**Rhodanese-like Ca-sensing receptor___(1 of 25) PF00581 - Rhodanese-like domain (Rhodanese) (CAS1), Chlamydomonas reinhardtii**

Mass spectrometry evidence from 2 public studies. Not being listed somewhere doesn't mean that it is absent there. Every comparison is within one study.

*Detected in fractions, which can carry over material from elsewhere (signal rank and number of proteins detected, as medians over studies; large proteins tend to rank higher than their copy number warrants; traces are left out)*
* chloroplasts, low-density membrane | no. 19 of 210 (1 study)
* chloroplasts, thylakoid membranes | no. 43 of 380 (1 study)

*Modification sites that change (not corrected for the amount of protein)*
* T367 phosphorylation (CHLRE_12g497300v5): high light for 24 h vs normal light [Chlamydomonas reinhardtii cells grown photoautotrophically in TP medium (strains CC-124, CC-125 and CC-4375 IFT46::YFP)]: 6.4x higher (n=12)